**Sarcoplasmic/endoplasmic reticulum calcium ATPase 2 (ATP2A2) in Gallus gallus**

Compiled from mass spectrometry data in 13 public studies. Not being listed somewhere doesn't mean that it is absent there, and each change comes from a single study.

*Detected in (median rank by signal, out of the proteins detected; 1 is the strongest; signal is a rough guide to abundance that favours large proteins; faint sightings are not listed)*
• embryonic fibroblasts: no. 190 of 2300 (1 study)
• chondrogenic micromass culture: no. 360 of 5900 (1 study)
• brain: no. 390 of 6300 (1 study)
• DT40 cells: no. 420 of 5100 (2 studies, 320 to 510)
• breast muscle: no. 120 of 400 (1 study)
• liver: no. 450 of 3300 (2 studies, 350 to 550)
• skeletal muscle: no. 300 of 1000 (1 study)
• bursa of Fabricius (Gallus gallus with Reticuloendotheliosis virus): no. 820 of 5600 (1 study)
• DF-1 cells: no. 680 of 2800 (1 study)
• DF-1 cells (Gallus gallus with Infectious bursal disease virus): no. 770 of 2900 (1 study)
• upper beak epithelium: no. 940 of 1500 (1 study)

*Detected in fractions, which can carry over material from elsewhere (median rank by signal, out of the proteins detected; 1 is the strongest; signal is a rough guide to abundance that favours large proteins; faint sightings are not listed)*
• pectoralis major muscle, sarcoplasmic reticulum: no. 200 of 1700 (1 study)
• DT40 cells, chromatin: no. 970 of 4200 (1 study)

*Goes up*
• day 15 vs day 1 of chondrogenic culture — chondrogenic micromass cultures from chicken embryonic limb bud chondroprogenitor cells — 1.7× (n=3)

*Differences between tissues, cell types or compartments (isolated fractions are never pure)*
• migrasomes (collagen) vs cell body — Gallus gallus embryo cells — 4.2× higher (n=3)